# Amuc_1753 (Fe-S metabolism associated SufE), Akkermansia muciniphila [B2UML5]

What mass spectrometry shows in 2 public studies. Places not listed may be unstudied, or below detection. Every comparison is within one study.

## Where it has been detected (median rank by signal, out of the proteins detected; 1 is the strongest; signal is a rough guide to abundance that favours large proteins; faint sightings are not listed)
* cultured cells	no. 670 of 1500 (1 study)

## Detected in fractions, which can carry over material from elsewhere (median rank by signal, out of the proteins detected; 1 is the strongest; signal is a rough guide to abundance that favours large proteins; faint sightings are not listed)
* cultured cells, EV-free supernatant	no. 270 of 1000 (1 study)

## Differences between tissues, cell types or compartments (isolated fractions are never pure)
* extracellular vesicles vs EV-free supernatant — secreted fractions of Akkermansia muciniphila culture medium — 2.8-fold lower (n=3)